# Large ribosomal subunit protein bL12 oligomerization domain-containing protein (MRPL12) in Felis catus

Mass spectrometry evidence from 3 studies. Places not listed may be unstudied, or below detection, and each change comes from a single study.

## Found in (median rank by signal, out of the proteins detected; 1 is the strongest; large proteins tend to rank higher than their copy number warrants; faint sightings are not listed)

renal cortex	no. 690 of 2600 (1 study)
renal medulla	no. 790 of 2400 (1 study)
brain	no. 840 of 1300 (1 study)
oocytes	no. 2200 of 3200 (1 study)